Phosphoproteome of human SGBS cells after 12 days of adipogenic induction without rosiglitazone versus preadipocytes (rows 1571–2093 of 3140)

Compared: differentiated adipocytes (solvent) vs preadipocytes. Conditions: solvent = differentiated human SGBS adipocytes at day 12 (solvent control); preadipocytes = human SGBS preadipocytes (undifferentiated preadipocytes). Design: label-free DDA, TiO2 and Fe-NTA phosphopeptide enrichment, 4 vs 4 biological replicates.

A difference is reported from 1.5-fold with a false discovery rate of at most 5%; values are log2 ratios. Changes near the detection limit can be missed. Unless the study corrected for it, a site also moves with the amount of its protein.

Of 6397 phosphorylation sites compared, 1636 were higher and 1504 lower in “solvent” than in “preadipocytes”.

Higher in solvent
symbol,site,accession,log2 fold change
RPS6KA4,T687,O75676,+1.9
VPS13C,S864,Q709C8,+1.9
BCAS3,S486,Q9H6U6,+1.9
MAP1B,S1818,P46821,+1.9
NAV3,S1186,Q8IVL0,+1.9
ARHGEF10,S379,O15013,+1.9
ARHGAP21,S1514,Q5T5U3,+1.9
AHNAK,S5739,Q09666,+1.9
MAP4,T526,P27816,+1.9
STAMBPL1,S242,Q96FJ0,+1.9
SRRM2,S300,Q9UQ35,+1.9
CDH6,S648,P55285,+1.9
ADAM9,T761,Q13443,+1.9
EPS15,T777,P42566,+1.9
DENND4C,S965,Q5VZ89,+1.9
VPS35L,S55 and/or S56 and/or S58,Q7Z3J2,+1.9
FMNL1,S184,O95466,+1.9
NFIC,S305,P08651,+1.9
CHPF2,S64,Q9P2E5,+1.9
ARHGAP12,S213 and/or S215,Q8IWW6,+1.9
TCEAL3,S72,Q969E4,+1.9
MAP1B,S1443,P46821,+1.9
RETREG3,S258 and/or S260,Q86VR2,+1.9
PTPN13,S2032,Q12923,+1.9
TMPO,T160,P42167,+1.9
PXN,S302,P49023,+1.9
ARHGEF17,S527,Q96PE2,+1.9
TCEAL3,S135,Q969E4,+1.9
MYBBP1A,S11,Q9BQG0,+1.9
BCLAF1,S268,Q9NYF8,+1.9
NAV3,S1189 and/or S1190,Q8IVL0,+1.9
EML4,T897,Q9HC35,+1.9
MAP1B,S1265,P46821,+1.9
ANKS1A,S647,Q92625,+1.8
TOR1AIP1,S215,Q5JTV8,+1.8
TASOR2,S2037,Q5VWN6,+1.8
MAP1B,S2209,P46821,+1.8
EBAG9,S36,O00559,+1.8
SIPA1L1,S1528,O43166,+1.8
TGFBR2,S553,P37173,+1.8
NOP56,S519,O00567,+1.8
STK38,T282,Q15208,+1.8
STIM1,S621,Q13586,+1.8
DNAJC5,S8,Q9H3Z4,+1.8
ARHGAP21,S857,Q5T5U3,+1.8
GTF3C1,S739,Q12789,+1.8
TRIP12,S312,Q14669,+1.8
MAP1B,S2211,P46821,+1.8
SCARF2,S651,Q96GP6,+1.8
TNS2,S648,Q63HR2,+1.8
NCOR2,S2223,Q9Y618,+1.8
AHNAK,S5762,Q09666,+1.8
RAPH1,S845,Q70E73,+1.8
MAP1B,S1208,P46821,+1.8
FERMT2,S159,Q96AC1,+1.8
LARP7,S337 and/or T338,Q4G0J3,+1.8
PEAK1,S568 and/or S572,Q9H792,+1.8
NGDN,S142 and/or S143,Q8NEJ9,+1.8
AHNAK,S5393,Q09666,+1.8
NOP58,S502,Q9Y2X3,+1.8
C2CD2L,S660 and/or S662,O14523,+1.8
ZC3HAV1L,T253 and/or S257,Q96H79,+1.8
CANX,S583,P27824,+1.8
DOCK9,S1275,Q9BZ29,+1.8
VCAN,S2112,P13611,+1.8
FASN,T2204,P49327,+1.8
SEPTIN10,S28,Q9P0V9,+1.8
PRR5,S310,P85299,+1.8
ZEB1,S322,P37275,+1.8
RAB11FIP2,S429,Q7L804,+1.8
PEAK1,T860 and/or S864,Q9H792,+1.8
CDH11,S788 and/or T791,P55287,+1.8
SOWAHC,S213,Q53LP3,+1.8
GPS1,S468,Q13098,+1.8
TGOLN2,S70,O43493,+1.8
PROSER2,S43,Q86WR7,+1.8
CTNND1,T869,O60716,+1.8
PLEKHG2,S1317,Q9H7P9,+1.8
ZC3HAV1,S335,Q7Z2W4,+1.8
STAT3,Y705,P40763,+1.8
VPS13A,S839,Q96RL7,+1.8
SLK,S779,Q9H2G2,+1.8
MIDEAS,S636,Q6PJG2,+1.8
AHNAK,S5737,Q09666,+1.8
NAV3,S1039 and/or S1045,Q8IVL0,+1.8
TBC1D17,S602,Q9HA65,+1.7
SIK3,T469,Q9Y2K2,+1.7
DEPTOR,S260,Q8TB45,+1.7
FLNA,S2370,P21333,+1.7
CLASP1,S600,Q7Z460,+1.7
PTPRK,S856,Q15262,+1.7
MAP1B,S2098,P46821,+1.7
GAB2,T259 and/or S264,Q9UQC2,+1.7
AKAP12,T834,Q02952,+1.7
PRKCA,T638,P17252,+1.7
TNKS1BP1,T1032,Q9C0C2,+1.7
IRS2,S518,Q9Y4H2,+1.7
SORBS2,T277,O94875,+1.7
CARMIL1,S968,Q5VZK9,+1.7
ADD3,S681,Q9UEY8,+1.7
PNPLA2,S428,Q96AD5,+1.7
GEM,S23,P55040,+1.7
MAP1B,S1620,P46821,+1.7
MAP1B,T1813,P46821,+1.7
ABLIM1,S431,O14639,+1.7
PLEKHB1,S128 and/or T129,Q9UF11,+1.7
VCAN,S2116,P13611,+1.7
PEAK1,S861,Q9H792,+1.7
MAP1B,S1988 and/or S1994,P46821,+1.7
GALNT7,S103,Q86SF2,+1.7
RABEP1,S410,Q15276,+1.7
SLC9A1,S693,P19634,+1.7
TNS1,Y1427,Q9HBL0,+1.7
MAP1B,T2095,P46821,+1.7
PTPN13,S1321,Q12923,+1.7
PRKCA,S657,P17252,+1.7
EHD2,S438,Q9NZN4,+1.7
ROCK2,S1132,O75116,+1.7
MAP1B,S1376,P46821,+1.7
MCL1,T163,Q07820,+1.7
ANK2,S846,Q01484,+1.7
PARD3B,S730,Q8TEW8,+1.7
KBTBD11,S107,O94819,+1.7
PALLD,S684,Q8WX93,+1.7
RIOK1,S24,Q9BRS2,+1.7
ARFGEF1,S1569,Q9Y6D6,+1.7
PI4KA,S257,P42356,+1.7
TSC2,T1462,P49815,+1.7
PRKACA,S339,P17612,+1.7
DIP2A,S94,Q14689,+1.7
CDH11,S796,P55287,+1.7
STAT3,S701,P40763,+1.7
PALLD,S708,Q8WX93,+1.7
JADE3,S566,Q92613,+1.7
SYNE1,S8223,Q8NF91,+1.7
DENND4C,S1099,Q5VZ89,+1.7
UTP20,T1741,O75691,+1.7
SLC20A2,S259,Q08357,+1.7
PGRMC1,S181,O00264,+1.7
AHNAK,T5845,Q09666,+1.7
IRS2,S306,Q9Y4H2,+1.7
MME,S6,P08473,+1.7
PALLD,S688,Q8WX93,+1.7
IRS2,S304,Q9Y4H2,+1.7
ARHGEF11,S1457 and/or S1458,O15085,+1.6
MAP1B,S1881,P46821,+1.6
TNKS1BP1,S920,Q9C0C2,+1.6
IRS2,S308,Q9Y4H2,+1.6
AKAP12,S612,Q02952,+1.6
MIA2,S1243,Q96PC5,+1.6
ITPRID2,S1060,P28290,+1.6
GOLM2,S233,Q6P4E1,+1.6
ZDHHC5,T411,Q9C0B5,+1.6
NEK9,S29,Q8TD19,+1.6
CAVIN1,S40,Q6NZI2,+1.6
SCARF2,S653,Q96GP6,+1.6
FMN2,S482,Q9NZ56,+1.6
TMEM87A,S540,Q8NBN3,+1.6
REEP4,S152,Q9H6H4,+1.6
SPAG9,S728,O60271,+1.6
VCPIP1,S998,Q96JH7,+1.6
MARCKS,S131,P29966,+1.6
PALLD,S979,Q8WX93,+1.6
KCTD3,S664,Q9Y597,+1.6
CCNY,S83,Q8ND76,+1.6
MYH10,S1956,P35580,+1.6
NEXN,T158,Q0ZGT2,+1.6
GAS2L1,S352,Q99501,+1.6
SNAP23,S110,O00161,+1.6
ADD3,S683,Q9UEY8,+1.6
RRAGB,S4,Q5VZM2,+1.6
ESYT2,T684,A0FGR8,+1.6
ESYT2,S688,A0FGR8,+1.6
MAP1B,S1438,P46821,+1.6
CAMSAP1,S563,Q5T5Y3,+1.6
COL1A1,S991,P02452,+1.6
PCBP1,S264,Q15365,+1.6
FHOD1,S367,Q9Y613,+1.6
LTBP1,S787,Q14766,+1.6
LNPK,S177,Q9C0E8,+1.6
RB1CC1,S237,Q8TDY2,+1.6
ATP2B1,S1219,P20020,+1.6
EHBP1,S339,Q8NDI1,+1.6
ATN1,S77,P54259,+1.6
MAP1B,T1302,P46821,+1.6
EIF4G3,S1156,O43432,+1.6
WNK1,S2038,Q9H4A3,+1.6
MAP1B,S1156,P46821,+1.6
DENND4C,S968,Q5VZ89,+1.6
MAP4K4,S696,O95819,+1.6
PFKFB3,S461,Q16875,+1.6
HMOX1,S231,P09601,+1.6
TGFB1I1,S130,O43294,+1.6
MYH10,S1962,P35580,+1.6
STXBP5,S692,Q5T5C0,+1.6
ARHGEF40,S262,Q8TER5,+1.6
SASH1,S701,O94885,+1.5
GOLGA4,S89,Q13439,+1.5
ATP6V0A2,S695,Q9Y487,+1.5
SEPTIN9,S30,Q9UHD8,+1.5
PEAK1,T1151,Q9H792,+1.5
LMOD1,S524,P29536,+1.5
WDR44,S96,Q5JSH3,+1.5
HBP1,S380,O60381,+1.5
MAP1B,S1793,P46821,+1.5
FARP2,S886,O94887,+1.5
MAP4,S358,P27816,+1.5
PEAK1,T293,Q9H792,+1.5
KCTD10,S23,Q9H3F6,+1.5
DENND5A,T1079 and/or S1085,Q6IQ26,+1.5
ITSN1,S989,Q15811,+1.5
AKAP12,S1328,Q02952,+1.5
AKAP12,S1331,Q02952,+1.5
AHNAK,S5793,Q09666,+1.5
LMO7,T278,Q8WWI1,+1.5
IRS2,S1203,Q9Y4H2,+1.5
JCAD,S694 and/or S696,Q9P266,+1.5
FRYL,T1959,O94915,+1.5
AKAP13,T1943,Q12802,+1.5
MAP1B,S1915 and/or S1917,P46821,+1.5
STAG1,S24,Q8WVM7,+1.5
PNN,S375,Q9H307,+1.5
PALLD,T704,Q8WX93,+1.5
PKN2,S366 and/or S370,Q16513,+1.5
MCMBP,S154,Q9BTE3,+1.5
LIG3,T244,P49916,+1.5
ADD1,S436,P35611,+1.5
MARK3,S469,P27448,+1.5
ATXN1L,T330,P0C7T5,+1.5
WAC,S511,Q9BTA9,+1.5
EPN1,T470,Q9Y6I3,+1.5
SYNPO2,T755,Q9UMS6,+1.5
TP53RK,T8,Q96S44,+1.5
PPFIBP1,S601,Q86W92,+1.5
TMX2,S288,Q9Y320,+1.5
PARD3B,S141,Q8TEW8,+1.5
PFKL,S775,P17858,+1.5
MAP1B,S1389,P46821,+1.5
MYBBP1A,S775,Q9BQG0,+1.5
RETREG3,S325,Q86VR2,+1.5
EEF1D,T73,P29692,+1.5
MAP1B,S1312,P46821,+1.5
ATXN1,S775,P54253,+1.5
MAST4,S1779,O15021,+1.5
NCOR2,S1778,Q9Y618,+1.5
MAP1B,S1298,P46821,+1.5
RYBP,T215,Q8N488,+1.5
RAPGEF2,S959 and/or S960,Q9Y4G8,+1.5
LMOD1,S85,P29536,+1.5
UBR4,S1647 and/or S1652,Q5T4S7,+1.5
DDB2,S24,Q92466,+1.5
FRY,S2658,Q5TBA9,+1.5
ARHGAP23,S361,Q9P227,+1.5
NEK9,S868,Q8TD19,+1.5
ARHGAP35,S975,Q9NRY4,+1.5
SRGAP1,S1030 and/or S1032,Q7Z6B7,+1.5
PPP1R12C,T560,Q9BZL4,+1.5
DOCK5,S1742,Q9H7D0,+1.5
TTC28,S2224,Q96AY4,+1.5
TCEAL3,S86,Q969E4,+1.5
KANK1,S881,Q14678,+1.5

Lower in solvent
symbol,residue,accession,log2 fold change
SH3PXD2A,S819,Q5TCZ1,-2.2
USP11,S648,P51784,-2.2
DENR,S73,O43583,-2.2
PDE7B,S45,Q9NP56,-2.2
FARP1,T24,Q9Y4F1,-2.2
LIMCH1,S523,Q9UPQ0,-2.2
LMO7,S1197,Q8WWI1,-2.2
ARHGEF2,S645,Q92974,-2.2
DHX16,S160,O60231,-2.2
SAFB,S383,Q15424,-2.2
CAST,S133,P20810,-2.2
PPIP5K2,S1171,O43314,-2.2
SLK,S571,Q9H2G2,-2.1
TOR4A,S63,Q9NXH8,-2.1
VCL,S288,P18206,-2.1
ARHGEF17,S546,Q96PE2,-2.1
GTF2F1,S385,P35269,-2.1
EIF4B,S93,P23588,-2.1
SRRM2,S346 and/or T348,Q9UQ35,-2.1
TNS1,S1223 and/or S1228,Q9HBL0,-2.1
SRRM2,S1124,Q9UQ35,-2.1
PPP1R18,S228,Q6NYC8,-2.1
NAV1,T647,Q8NEY1,-2.1
DYNC1LI1,T508,Q9Y6G9,-2.1
TNIK,S640,Q9UKE5,-2.1
GREM1,S76,O60565,-2.1
BAG3,S194,O95817,-2.1
ATXN2L,S111,Q8WWM7,-2.1
FNBP1,S497,Q96RU3,-2.1
NBAS,S473,A2RRP1,-2.1
PGK1,S203,P00558,-2.1
VIM,S29,P08670,-2.1
HSPB6,S16,O14558,-2.1
RPLP2,S64,P05387,-2.1
GPATCH2,S115 and/or S117,Q9NW75,-2.1
FARP1,S23,Q9Y4F1,-2.1
LMO7,S1563,Q8WWI1,-2.1
CTNND1,S349,O60716,-2.1
LARP4,S722,Q71RC2,-2.1
BAIAP2L1,S414,Q9UHR4,-2.1
PDHA1,S293,P08559,-2.1
ACIN1,S410,Q9UKV3,-2.1
SRSF2,S208,Q01130,-2.1
EEF1D,T147,P29692,-2.1
INF2,S1149,Q27J81,-2.1
SMN1,S28,Q16637,-2.1
TNKS1BP1,S429,Q9C0C2,-2.1
TNIK,S769,Q9UKE5,-2.1
BAIAP2L1,S261,Q9UHR4,-2.1
PRICKLE2,S731,Q7Z3G6,-2.1
RPRD1B,S134,Q9NQG5,-2.0
TNKS1BP1,S1385,Q9C0C2,-2.0
NCOR2,S939 and/or S943,Q9Y618,-2.0
NHSL1,S1233,Q5SYE7,-2.0
ABI1,S323,Q8IZP0,-2.0
FOSL2,S230,P15408,-2.0
EDC3,S161,Q96F86,-2.0
LIMCH1,S233,Q9UPQ0,-2.0
YBX3,S34,P16989,-2.0
MNAT1,S279,P51948,-2.0
SLC4A1AP,S258,Q9BWU0,-2.0
MARCKS,S29,P29966,-2.0
FHL2,S74,Q14192,-2.0
STAT3,S727,P40763,-2.0
KIAA1191,S183,Q96A73,-2.0
PLA2G4A,S434 and/or S435,P47712,-2.0
LUZP1,S703,Q86V48,-2.0
RPLP2,S17,P05387,-2.0
USO1,S952,O60763,-2.0
PRRC2A,S342 and/or S350,P48634,-2.0
GSS,S415,P48637,-2.0
SIPA1L1,S1603,O43166,-2.0
GPI,T109,P06744,-2.0
CTTN,S418,Q14247,-2.0
AKT1S1,T246,Q96B36,-2.0
PCNP,S119,Q8WW12,-2.0
NOL4L,S130,Q96MY1,-2.0
IK,S460,Q13123,-2.0
JPT1,S92,Q9UK76,-2.0
RIN1,S333,Q13671,-2.0
VIM,S42,P08670,-2.0
ARHGEF2,S932,Q92974,-2.0
IWS1,S235 and/or S237,Q96ST2,-2.0
SRRM2,S1329,Q9UQ35,-2.0
ZRANB2,S193,O95218,-2.0
AMPD2,T228,Q01433,-2.0
CD248,S746,Q9HCU0,-1.9
FRYL,S1978,O94915,-1.9
GTF2F1,T389,P35269,-1.9
FAM76B,S193,Q5HYJ3,-1.9
LRRFIP1,S124,Q32MZ4,-1.9
ACBD3,S43,Q9H3P7,-1.9
CTNND1,S352,O60716,-1.9
TLE4,S210,Q04727,-1.9
SIPA1,S839,Q96FS4,-1.9
PHC2,T618 and/or S621,Q8IXK0,-1.9
WWC2,T1004,Q6AWC2,-1.9
CCDC88A,S1820,Q3V6T2,-1.9
PML,S36,P29590,-1.9
LASP1,S134,Q14847,-1.9
SMN1,S31,Q16637,-1.9
ANXA2,S26,P07355,-1.9
RSF1,S1345,Q96T23,-1.9
SRRM2,T1043,Q9UQ35,-1.9
SF3B1,T223,O75533,-1.9
NAA10,S205,P41227,-1.9
ARID1A,S363,O14497,-1.9
MPHOSPH8,S51,Q99549,-1.9
NCOR2,S2258,Q9Y618,-1.9
FLNC,S1728,Q14315,-1.9
TBC1D1,S627,Q86TI0,-1.9
CHD4,S1535,Q14839,-1.9
BCLAF1,T494,Q9NYF8,-1.9
SART1,S474 and/or S486,O43290,-1.9
LRRFIP2,S320,Q9Y608,-1.9
SIPA1L1,S1433,O43166,-1.9
COPRS,S66,Q9NQ92,-1.9
NAF1,S315,Q96HR8,-1.9
MAP4,S636,P27816,-1.9
PPP1R12A,S995,O14974,-1.8
DAP,S51,P51397,-1.8
PLEC,S4622,Q15149,-1.8
MAP1B,S1772,P46821,-1.8
OSBPL11,S189,Q9BXB4,-1.8
NCAPG,S674,Q9BPX3,-1.8
ARK2N,S69,Q96B23,-1.8
TCOF1,S1378,Q13428,-1.8
LRRFIP1,S733 and/or S735,Q32MZ4,-1.8
MOV10,S969,Q9HCE1,-1.8
BUD13,S163,Q9BRD0,-1.8
PARVA,S19,Q9NVD7,-1.8
LMO7,S805,Q8WWI1,-1.8
PCNP,S108,Q8WW12,-1.8
PPP1R9B,S100,Q96SB3,-1.8
INF2,S1147,Q27J81,-1.8
LEO1,S658,Q8WVC0,-1.8
PRPF40A,T373,O75400,-1.8
PWP1,S50,Q13610,-1.8
CEP170,S881,Q5SW79,-1.8
TP53BP1,S294,Q12888,-1.8
DLG5,S1263,Q8TDM6,-1.8
YAP1,S163,P46937,-1.8
EIF4G1,S1209,Q04637,-1.8
PLEC,S4613,Q15149,-1.8
PXN,S340,P49023,-1.8
TNIK,S766,Q9UKE5,-1.8
NUFIP2,S214,Q7Z417,-1.8
VASP,S239,P50552,-1.8
ITSN1,T1144,Q15811,-1.8
FAM83H,S870,Q6ZRV2,-1.8
BNIP2,T116,Q12982,-1.8
CCDC9B,S201,Q6ZUT6,-1.8
QSOX2,S578,Q6ZRP7,-1.8
RALY,S288,Q9UKM9,-1.8
TFEB,T330,P19484,-1.8
CAVIN1,S167,Q6NZI2,-1.8
TBC1D9B,S432,Q66K14,-1.8
PDCD4,S457,Q53EL6,-1.8
JUNB,T255 and/or S259,P17275,-1.8
UBAP2L,S604,Q14157,-1.8
EIF4B,T461,P23588,-1.8
PUM1,S709,Q14671,-1.8
MEX3C,S545 and/or T547,Q5U5Q3,-1.7
VIM,S72,P08670,-1.7
AAK1,S637,Q2M2I8,-1.7
POLR2A,S1966,P24928,-1.7
CDK17,S137,Q00537,-1.7
THRAP3,S939,Q9Y2W1,-1.7
CDK13,S525,Q14004,-1.7
GPS1,T479,Q13098,-1.7
CC2D1A,S455,Q6P1N0,-1.7
GTF2F1,S391,P35269,-1.7
EPG5,T1392,Q9HCE0,-1.7
CLASP1,S1091,Q7Z460,-1.7
DENND1A,S520,Q8TEH3,-1.7
CTPS1,T566 and/or S568,P17812,-1.7
FRMD4A,S694,Q9P2Q2,-1.7
SH3BP5L,S49,Q7L8J4,-1.7
RBM14,T206,Q96PK6,-1.7
HDGF,S132,P51858,-1.7
AHNAK2,S5175,Q8IVF2,-1.7
LIMCH1,S297,Q9UPQ0,-1.7
TRIP6,S92,Q15654,-1.7
LARP6,S409,Q9BRS8,-1.7
HDGF,S133,P51858,-1.7
TBC1D5,S43,Q92609,-1.7
SRRM2,S1320,Q9UQ35,-1.7
MIB2,S251,Q96AX9,-1.7
ARHGEF2,S886,Q92974,-1.7
NUCKS1,S214,Q9H1E3,-1.7
THRAP3,T874,Q9Y2W1,-1.7
SRRM2,S1326,Q9UQ35,-1.7
MATR3,S766,P43243,-1.7
FLNB,S2478,O75369,-1.7
LIMCH1,S217,Q9UPQ0,-1.7
HTATSF1,S642,O43719,-1.7
SP100,S362,P23497,-1.6
CAMKK2,S495,Q96RR4,-1.6
AP3D1,S658,O14617,-1.6
LRRFIP1,S768,Q32MZ4,-1.6
INF2,S582,Q27J81,-1.6
PPP1R18,S224,Q6NYC8,-1.6
GAB2,S405,Q9UQC2,-1.6
CLASRP,S285,Q8N2M8,-1.6
SNRNP70,S320,P08621,-1.6
SRRM2,S1103,Q9UQ35,-1.6
YBX3,S203,P16989,-1.6
PSMD1,T273,Q99460,-1.6
RBBP6,T984,Q7Z6E9,-1.6
SEC22B,S137,O75396,-1.6
SCAMP3,S32,O14828,-1.6
PPP1R12A,S507,O14974,-1.6
SIK3,S551,Q9Y2K2,-1.6
MARCKS,S118,P29966,-1.6
RANBP1,S60,P43487,-1.6
RALGAPA2,S373,Q2PPJ7,-1.6
ABLIM3,S504,O94929,-1.6
ZC3H13,S877,Q5T200,-1.6
SRRM2,S508 and/or S510,Q9UQ35,-1.6
NCK1,S166,P16333,-1.6
RPLP1,S104,P05386,-1.6
MARCKS,S147,P29966,-1.6
RPLP2,S105,P05387,-1.6
FLNC,T2238,Q14315,-1.6
RSRC2,S32,Q7L4I2,-1.6
SRRM1,S549 and/or S551,Q8IYB3,-1.6
NASP,S503,P49321,-1.6
RPLP1,S101,P05386,-1.6
RPLP2,S102,P05387,-1.6
NAV1,S474,Q8NEY1,-1.6
SLTM,S294,Q9NWH9,-1.6
LRRFIP1,S116,Q32MZ4,-1.6
SRRM2,S2067 and/or T2069 and/or S2071,Q9UQ35,-1.6
LRPAP1,S50,P30533,-1.6
THRAP3,S320,Q9Y2W1,-1.6
ZMYND8,S668,Q9ULU4,-1.6
TPR,T2146,P12270,-1.6
ALKBH5,S361,Q6P6C2,-1.6
MAP1B,S995,P46821,-1.6
SRRM2,S778,Q9UQ35,-1.6
BIN1,T307,O00499,-1.6
SH3BP5L,T13,Q7L8J4,-1.6
MARCKS,S135,P29966,-1.6
NCK1,Y105,P16333,-1.5
TNIK,S764,Q9UKE5,-1.5
SYNJ1,T1220,O43426,-1.5
MARK3,S419,P27448,-1.5
CDK2,T14,P24941,-1.5
ZC3H4,S1275,Q9UPT8,-1.5
GORASP2,T433,Q9H8Y8,-1.5
RBM8A,S42,Q9Y5S9,-1.5
ARHGAP1,S47,Q07960,-1.5
RSRC2,S17,Q7L4I2,-1.5
TSC2,S1132,P49815,-1.5
ARHGEF7,S694,Q14155,-1.5
FOXK2,S398,Q01167,-1.5
TNS1,T700 and/or S708,Q9HBL0,-1.5
SIPA1L3,S1544,O60292,-1.5
PTPN13,S908,Q12923,-1.5
CHMP7,S417,Q8WUX9,-1.5
LRRFIP1,T123,Q32MZ4,-1.5
BAIAP2L1,T257,Q9UHR4,-1.5